# Toxoplasma gondii Inner membrane complex protein 24 (TGGT1_258470)

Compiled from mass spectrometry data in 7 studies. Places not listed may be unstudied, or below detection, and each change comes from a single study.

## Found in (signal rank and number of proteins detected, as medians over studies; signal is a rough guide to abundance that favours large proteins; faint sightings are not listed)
- cultured cells — rank 420 of 2600 (1 study)
- tachyzoites — rank 610 of 4400 (3 studies, 490 to 620)

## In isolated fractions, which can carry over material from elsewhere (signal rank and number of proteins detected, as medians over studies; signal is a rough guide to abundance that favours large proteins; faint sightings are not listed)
- tachyzoites, cytoskeleton — rank 110 of 980 (1 study)

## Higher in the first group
- cultured human cells; Toxoplasma gondii infection vs uninfected: quantified only in infected (n=6)

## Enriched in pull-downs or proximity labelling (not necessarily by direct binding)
- streptavidin pull-downs of biotinylated proteins from Toxoplasma gondii RH tachyzoites; TgTEP-TurboID vs wild type, 30 min biotin: quantified only in TgTEP-TurboID 30 min (n=3)